== CELE_F54E4.3, DUF19 domain-containing protein, Caenorhabditis elegans [Q93786] ==

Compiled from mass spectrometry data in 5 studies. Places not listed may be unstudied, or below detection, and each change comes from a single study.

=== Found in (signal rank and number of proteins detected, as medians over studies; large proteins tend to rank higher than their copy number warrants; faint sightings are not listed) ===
• young adult — rank 2400 of 4900 (1 study)
• whole organism — rank 3300 of 5300 (1 study)
• whole animal — rank 4100 of 6000 (1 study)

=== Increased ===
• whole L1 larvae of Caenorhabditis elegans (wild type N2) | UV-B (60 mJ/cm2, 6 h) vs mock treatment | 1.5× (n=5)
• whole adult C. elegans worms | day 5 vs day 1 of adulthood, wild type | 1.6× (n=4)
• whole adult C. elegans worms | day 15 vs day 1 of adulthood, wild type | 2.2× (n=4)